## Caspase 3, apoptosis-related cysteine peptidase b (casp3b), Danio rerio

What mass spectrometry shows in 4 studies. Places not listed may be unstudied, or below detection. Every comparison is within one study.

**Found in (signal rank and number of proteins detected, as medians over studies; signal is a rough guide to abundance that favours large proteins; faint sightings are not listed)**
• larval trunk  no. 2400 of 6800 (1 study)
• larva  no. 3500 of 6000 (1 study)
• embryo  no. 3900 of 7700 (1 study)

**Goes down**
• day 18 (early stationary phase) vs day 7 (mid-exponential phase) [zebrafish PAC2 embryonic cell line cultured cells]: 2.8× (n=3)